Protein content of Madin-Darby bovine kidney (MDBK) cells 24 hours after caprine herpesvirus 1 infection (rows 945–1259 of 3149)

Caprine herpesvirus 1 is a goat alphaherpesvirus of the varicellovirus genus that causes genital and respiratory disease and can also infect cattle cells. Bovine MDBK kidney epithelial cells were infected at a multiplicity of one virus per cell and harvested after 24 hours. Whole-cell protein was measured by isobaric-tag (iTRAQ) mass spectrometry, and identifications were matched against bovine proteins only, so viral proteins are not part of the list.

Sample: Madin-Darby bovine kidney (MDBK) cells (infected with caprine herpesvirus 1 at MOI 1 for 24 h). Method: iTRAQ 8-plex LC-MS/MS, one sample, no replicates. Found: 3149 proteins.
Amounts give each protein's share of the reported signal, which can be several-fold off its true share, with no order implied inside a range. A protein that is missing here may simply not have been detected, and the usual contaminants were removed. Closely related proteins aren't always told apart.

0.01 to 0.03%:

| Gene name | Protein name |
| --- | --- |
| ACADM | Medium-chain specific acyl-CoA dehydrogenase, mitochondrial |
| ACSF2 | Medium-chain acyl-CoA ligase ACSF2, mitochondrial |
| ACSL4 | Acyl-CoA synthetase long chain family member 4 |
| ACSS2 | ACSS2 protein |
| ADK | Uncharacterized protein |
| ADPGK | ADP-dependent glucokinase |
| ADSS2 | Adenylosuccinate synthetase isozyme 2 |
| AFG3L2 | Mitochondrial inner membrane m-AAA protease component AFG3L2 |
| AGO2 | Protein argonaute-2 |
| AHCYL1 | Adenosylhomocysteinase |
| AIMP2 | Aminoacyl tRNA synthase complex-interacting multifunctional protein 2 |
| ALDH2 | Aldehyde dehydrogenase, mitochondrial |
| ALDH9A1 | 4-trimethylaminobutyraldehyde dehydrogenase |
| AMPD2 | AMP deaminase |
| AP1G1 | Adaptor related protein complex 1 gamma 1 subunit |
| APMAP | Adipocyte plasma membrane-associated protein |
| ARHGAP29 | Rho GTPase-activating protein 29 |
| ARHGEF1 | Rho guanine nucleotide exchange factor 1 |
| ARL8B | ADP-ribosylation factor-like protein 8B |
| ASL | Argininosuccinate lyase |
| ATP1B3 | Sodium/potassium-transporting ATPase subunit beta-3 |
| ATP5PO | ATP synthase peripheral stalk subunit OSCP, mitochondrial |
| ATP6V1E1 | V-type proton ATPase subunit E 1 |
| BAG6 | BCL2 associated athanogene 6 |
| BICD2 | BICD cargo adaptor 2 |
| BLVRA | Biliverdin reductase A |
| BOLA2B | Uncharacterized protein |
| BOP1 | Ribosome biogenesis protein BOP1 |
| BTF3 | Transcription factor BTF3 |
| BUB3 | Mitotic checkpoint protein BUB3 |
| CAPZA1 | F-actin-capping protein subunit alpha-1 |
| CBS | Cystathionine beta-synthase |
| CCDC124 | Coiled-coil domain-containing protein 124 |
| CDC5L | Cell division cycle 5-like protein |
| CDC73 | Cell division cycle 73 |
| CDH17 | CDH17 protein |
| CERS2 | Ceramide synthase 2 |
| CFL2 | Cofilin-2 |
| CHERP | CHERP protein |
| CHMP1A | Charged multivesicular body protein 1A |
| CIT | Citron rho-interacting serine/threonine kinase |
| CLINT1 | Clathrin interactor 1 |
| CLIP1 | CAP-Gly domain containing linker protein 1 |
| CLTB | Clathrin light chain |
| CNOT2 | CCR4-NOT transcription complex subunit 2 |
| COPS2 | Uncharacterized protein |
| COPS3 | COP9 signalosome complex subunit 3 |
| COPS4 | COP9 signalosome complex subunit 4 |
| COPS8 | COP9 signalosome subunit 8 |
| COX6C | Cytochrome c oxidase subunit 6C |
| CPPED1 | Serine/threonine-protein phosphatase CPPED1 |
| CPSF1 | Cleavage and polyadenylation specificity factor subunit 1 |
| CPT2 | Carnitine O-palmitoyltransferase 2, mitochondrial |
| CTBP1 | C-terminal binding protein 1 |
| CUL1 | Uncharacterized protein |
| CYB5A | Cytochrome b5 |
| CYB5R3 | NADH-cytochrome b5 reductase |
| CYC1 | Cytochrome c1, heme protein, mitochondrial |
| CYRIB | CYFIP-related Rac1 interactor B |
| DBI | Acyl-CoA-binding protein |
| DDI2 | DNA damage inducible 1 homolog 2 |
| DDX54 | DEAD-box helicase 54 |
| DDX58 | DExD/H-box helicase 58 |
| DHRS4 | Dehydrogenase/reductase SDR family member 4 |
| DKC1 | DKC1 protein |
| DNAJB1 | DnaJ homolog subfamily B member 1 |
| DNAJB11 | DnaJ homolog subfamily B member 11 |
| DNAJC8 | Uncharacterized protein |
| DNTTIP2 | Deoxynucleotidyltransferase terminal-interacting protein 2 |
| DOCK7 | Dedicator of cytokinesis 7 |
| DRG2 | Developmentally-regulated GTP-binding protein 2 |
| DUT | Deoxyuridine triphosphatase |
| EDC3 | Enhancer of mRNA decapping 3 |
| EDF1 | Endothelial differentiation-related factor 1 |
| EEF1B | Elongation factor 1-beta |
| EFHD2 | EF-hand domain-containing protein D2 |
| EIF3G | Eukaryotic translation initiation factor 3 subunit G |
| EIF4G3 | Eukaryotic translation initiation factor 4 gamma 3 |
| ELOC | Elongin-C |
| EMC1 | ER membrane protein complex subunit 1 |
| ENAH | ENAH, actin regulator |
| EPS15L1 | EPS15L1 protein |
| ERBIN | Erbb2 interacting protein |
| ERLIN2 | Erlin-2 |
| ERP29 | Endoplasmic reticulum resident protein 29 |
| FAM120A | Constitutive coactivator of PPAR-gamma-like protein 1 |
| FAM21A | WASH complex subunit FAM21 |
| FAM3C | Protein FAM3C |
| FARSA | FARSA protein |
| FCHSD1 | FCH and double SH3 domains protein 1 |
| FDFT1 | Squalene synthase |
| FKBP10 | Peptidyl-prolyl cis-trans isomerase FKBP10 |
| FKBP11 | Peptidyl-prolyl cis-trans isomerase FKBP11 |
| FKBP5 | Peptidylprolyl isomerase |
| FKBP8 | Peptidylprolyl isomerase |
| FMR1 | Fragile X mental retardation 1 |
| G3MXY4 | Uncharacterized protein |
| G3MZD8 | Uncharacterized protein |
| G3X771 | Uncharacterized protein |
| GBA | Glucosylceramidase |
| GCLM | Glutamate--cysteine ligase regulatory subunit |
| GMPPB | Mannose-1-phosphate guanyltransferase beta |
| GNAI2 | G protein subunit alpha i2 |
| GNAS | Guanine nucleotide-binding protein G(s) subunit alpha isoforms short |
| GNL1 | GNL1 protein |
| GOLGA3 | Golgin A3 |
| GRB2 | Growth factor receptor-bound protein 2 |
| GTF2F1 | General transcription factor IIF subunit 1 |
| H2AZ1 | Histone H2A.Z |
| HADH | Hydroxyacyl-CoA dehydrogenase |
| HECTD1 | HECT domain E3 ubiquitin protein ligase 1 |
| HMGA1 | High mobility group AT-hook 1 |
| HMGB2 | High mobility group protein B2 |
| HMOX1 | Heme oxygenase 1 |
| HPRT1 | Hypoxanthine-guanine phosphoribosyltransferase |
| HRAS | HRas proto-oncogene, GTPase |
| HSD17B10 | 3-hydroxyacyl-CoA dehydrogenase type-2 |
| HSD3B | 3 beta-hydroxysteroid dehydrogenase/Delta 5-->4-isomerase |
| HSPA14 | Heat shock 70 kDa protein 14 |
| HSPA2 | Heat shock 70kDa protein 1A |
| HUWE1 | HECT, UBA and WWE domain containing 1, E3 ubiquitin protein ligase |
| IFI35 | Interferon-induced protein 35 |
| IGF2R | Cation-independent mannose-6-phosphate receptor |
| IK | IK cytokine |
| IKBIP | Inhibitor of nuclear factor kappa-B kinase-interacting protein |
| ILF2 | Interleukin enhancer binding factor 2 |
| IPO4 | IPO4 protein |
| ITGB3 | Integrin beta |
| KIF2C | Kinesin-like protein |
| KPNA6 | Importin subunit alpha-7 |
| LARP4B | La ribonucleoprotein domain family member 4B |
| LARP7 | La ribonucleoprotein domain family member 7 |
| LCP1 | Lymphocyte cytosolic protein 1 |
| LMAN2 | LMAN2 protein |
| LNPEP | Leucyl and cystinyl aminopeptidase |
| LOC101904481 | Uncharacterized protein |
| LOC509283 | E3 ubiquitin-protein ligase RNF213 |
| LOC524236 | Histone H2A |
| LOC618733 | Transporter 2, ATP-binding cassette, sub-family B |
| LRRC59 | Leucine-rich repeat-containing protein 59 |
| LUC7L3 | Luc7-like protein 3 |
| LZTFL1 | Leucine zipper transcription factor-like protein 1 |
| MAGED2 | MAGE family member D2 |
| MAN2A1 | Alpha-mannosidase |
| ME2 | Malic enzyme |
| MRPL11 | Large ribosomal subunit protein uL11m |
| MRPL12 | Large ribosomal subunit protein bL12m |
| MRPS26 | Small ribosomal subunit protein mS26 |
| MRPS27 | 28S ribosomal protein S27, mitochondrial |
| MRPS5 | Small ribosomal subunit protein uS5m |
| MRTO4 | mRNA turnover protein 4 homolog |
| MTHFD2 | Bifunctional methylenetetrahydrofolate dehydrogenase/cyclohydrolase, mitochondrial |
| MTPAP | Mitochondrial poly(A) polymerase |
| MTPN | Myotrophin |
| MVD | Diphosphomevalonate decarboxylase |
| NAA10 | N-alpha-acetyltransferase 10 |
| NAPG | Gamma-soluble NSF attachment protein |
| NAXE | NAD(P)H-hydrate epimerase |
| NCAPD2 | Condensin complex subunit 1 |
| NCAPH | Condensin complex subunit 2 |
| NCLN | Nicalin |
| NDRG1 | Protein NDRG1 |
| NDUFS3 | NADH dehydrogenase [ubiquinone] iron-sulfur protein 3, mitochondrial |
| NIFK | MKI67 FHA domain-interacting nucleolar phosphoprotein |
| NOL6 | Nucleolar protein 6 |
| NSMAF | Neutral sphingomyelinase activation associated factor |
| NTAN1 | N-terminal asparagine amidase |
| NUCB1 | Nucleobindin-1 |
| NUFIP2 | NUFIP2, FMR1 interacting protein 2 |
| NUP133 | Nucleoporin 133 |
| NUP205 | Nucleoporin 205 |
| NUP98 | Nucleoporin 98 |
| OPA1 | OPA1, mitochondrial dynamin like GTPase |
| OSBP | Oxysterol-binding protein |
| P3H1 | LOC539976 protein |
| PAIP1 | PAIP1 protein |
| PAPSS2 | 3'-phosphoadenosine 5'-phosphosulfate synthase 2 |
| PARP10 | Poly [ADP-ribose] polymerase |
| PARP14 | Poly [ADP-ribose] polymerase |
| PCYT2 | Ethanolamine-phosphate cytidylyltransferase |
| PDCD10 | Programmed cell death 10 |
| PDCD5 | Programmed cell death protein 5 |
| PDCL3 | Phosducin-like protein 3 |
| PDHA1 | Pyruvate dehydrogenase E1 component subunit alpha, somatic form, mitochondrial |
| PDHX | Pyruvate dehydrogenase protein X component |
| PDXDC1 | Pyridoxal-dependent decarboxylase domain-containing protein 1 |
| PDXK | Pyridoxal kinase |
| PES1 | Pescadillo homolog |
| PGAM5 | PGAM family member 5, mitochondrial serine/threonine protein phosphatase |
| PGRMC2 | PGRMC2 protein |
| PHF5A | PHD finger protein 5A |
| PHLDB1 | Pleckstrin homology like domain family B member 1 |
| PHPT1 | 14 kDa phosphohistidine phosphatase |
| PICALM | PICALM protein |
| POLR2A | DNA-directed RNA polymerase II subunit RPB1 |
| POLR2E | DNA-directed RNA polymerases I, II, and III subunit RPABC1 |
| PPFIBP1 | PPFIA binding protein 1 |
| PPM1F | Protein phosphatase, Mg2+/Mn2+ dependent 1F |
| PPME1 | Protein phosphatase methylesterase 1 |
| PPP1R12A | Protein phosphatase 1 regulatory subunit 12A |
| PPP2R2A | Serine/threonine-protein phosphatase 2A 55 kDa regulatory subunit B |
| PRKACB | cAMP-dependent protein kinase catalytic subunit beta |
| PRPF40A | Pre-mRNA processing factor 40 homolog A |
| PRPF6 | Pre-mRNA-processing factor 6 |
| PRRC1 | Proline rich coiled-coil 1 |
| PRRC2A | Proline rich coiled-coil 2A |
| PSAP | Prosaposin |
| PSMA3 | Proteasome subunit alpha type-3 |
| PSMA6 | Proteasome subunit alpha type-6 |
| PSMD14 | Proteasome (Prosome, macropain) 26S subunit, non-ATPase, 14 |
| PSMD5 | 26S proteasome non-ATPase regulatory subunit 5 |
| PSMD7 | 26S proteasome non-ATPase regulatory subunit 7 |
| PSPC1 | Paraspeckle component 1 |
| PYCR2 | Pyrroline-5-carboxylate reductase 2 |
| Q8WMQ6 | Filamin A |
| RAB5B | RAB5B, member RAS oncogene family |
| RABEP2 | Rab GTPase-binding effector protein 2 |
| RAD50 | Uncharacterized protein |
| RALA | RAS like proto-oncogene A |
| RAP1GDS1 | RAP1, GTP-GDP dissociation stimulator 1 |
| RBKS | Ribokinase |
| RBM10 | RNA binding motif protein 10 |
| RBM3 | Putative RNA-binding protein 3 isoform 2 |
| RCC1 | RCC1 protein |
| RCN1 | RCN1 protein |
| RHEB | GTP-binding protein Rheb |
| RHPN2 | Rhophilin-2 |
| RIPOR3 | RIPOR family member 3 |
| RPL18 | Large ribosomal subunit protein eL18 |
| RPL22 | Uncharacterized protein |
| RPL36 | Large ribosomal subunit protein eL36 |
| RPS17 | 40S ribosomal protein S17 |
| RPS6KA3 | Ribosomal protein S6 kinase |
| RPS8 | Small ribosomal subunit protein eS8 |
| RRP1 | Ribosomal RNA processing 1 |
| RRP12 | Ribosomal RNA processing 12 homolog |
| S100A14 | Protein S100-A14 |
| SART1 | SART1, U4/U6.U5 tri-snRNP-associated protein 1 |
| SCAMP3 | Secretory carrier-associated membrane protein |
| SCRIB | Scribbled planar cell polarity protein |
| SEC23A | Protein transport protein Sec23A |
| SEC24C | SEC24 homolog C, COPII coat complex component |
| SEPTIN11 | Septin-11 |
| SF3A3 | Splicing factor 3a subunit 3 |
| SH3BGRL3 | SH3 domain-binding glutamic acid-rich-like protein 3 |
| SHC1 | SHC-transforming protein 1 |
| SHTN1 | Shootin 1 |
| SLIRP | SRA stem-loop-interacting RNA-binding protein, mitochondrial |
| SMS | Spermine synthase |
| SNAP29 | Synaptosomal-associated protein 29 |
| SNRNP40 | U5 small nuclear ribonucleoprotein 40 kDa protein |
| SNRPC | U1 small nuclear ribonucleoprotein C |
| SNRPN | Small nuclear ribonucleoprotein-associated protein N |
| SORD | Sorbitol dehydrogenase |
| SPATA20 | SPATA20 protein |
| SPECC1 | Sperm antigen with calponin homology and coiled-coil domains 1 |
| SRM | Spermidine synthase |
| SRP54 | Signal recognition particle subunit SRP54 |
| SRP72 | Signal recognition particle subunit SRP72 |
| SRPRA | Signal recognition particle receptor subunit alpha |
| SRRM1 | Serine and arginine repetitive matrix 1 |
| SSR3 | Translocon-associated protein subunit gamma |
| STAU1 | Staufen double-stranded RNA binding protein 1 |
| STIM1 | Stromal interaction molecule 1 |
| STOM | STOM protein |
| STUB1 | E3 ubiquitin-protein ligase CHIP |
| STX7 | Syntaxin-7 |
| SUB1 | SUB1 homolog, transcriptional regulator |
| SUCLG1 | Succinate--CoA ligase |
| SUMO2 | Small ubiquitin-related modifier 2 |
| SUN2 | Sad1 and UNC84 domain containing 2 |
| SUPT5H | Transcription elongation factor SPT5 |
| SURF4 | Surfeit locus protein 4 |
| SURF6 | Surfeit locus protein 6 |
| TACC3 | TACC3 protein |
| TARSL1 | Threonyl-tRNA synthetase-like 1 |
| TBCB | Tubulin-folding cofactor B |
| TBCD | Tubulin-specific chaperone D |
| TBL1XR1 | Transducin beta like 1 X-linked receptor 1 |
| TBL3 | Transducin beta-like protein 3 |
| TFG | TFG protein |
| TGM2 | Protein-glutamine gamma-glutamyltransferase 2 |
| TJP1 | Tight junction protein 1 |
| TMA7 | Translation machinery-associated protein 7 |
| TMX3 | TMX3 protein |
| TOM1 | Target of myb1 |
| TPD52L2 | Tumor protein D52 like 2 |
| TRIM16 | Tripartite motif containing 16 |
| TRIOBP | TRIO and F-actin binding protein |
| TRMT1 | TRMT1 protein |
| TTC27 | Tetratricopeptide repeat protein 27 |
| TTLL12 | Tubulin tyrosine ligase like 12 |
| TWF1 | Twinfilin-1 |
| UBE2C | Ubiquitin-conjugating enzyme E2 C |
| UBE2V1 | Ubiquitin-conjugating enzyme E2 variant 1 |
| UBQLN1 | Retina ubiquilin |
| UBR5 | Ubiquitin protein ligase E3 component n-recognin 5 |
| UBXN4 | UBX domain-containing protein 4 |
| UGP2 | UTP--glucose-1-phosphate uridylyltransferase |
| USP7 | Ubiquitin specific peptidase 7 |
| UTP14A | U3 small nucleolar RNA-associated protein 14 homolog A |
| VAPA | Vesicle-associated membrane protein-associated protein A |
| VCPIP1 | Valosin containing protein interacting protein 1 |
| VDAC5P | VDAC5P protein |
| VPS29 | Vacuolar protein sorting-associated protein 29 |
| VPS35 | Vacuolar protein sorting-associated protein 35 |
| WDR3 | WD repeat domain 3 |
| WDR36 | WD repeat domain 36 |
| WDR43 | WD repeat domain 43 |
| WNK1 | WNK lysine deficient protein kinase 1 |
| XDH | Xanthine dehydrogenase/oxidase |
| XPO5 | Exportin 5 |
| XRN2 | 5'-3' exoribonuclease |
| YARS2 | Tyrosine--tRNA ligase |
| YTHDF2 | YTH domain-containing family protein 2 |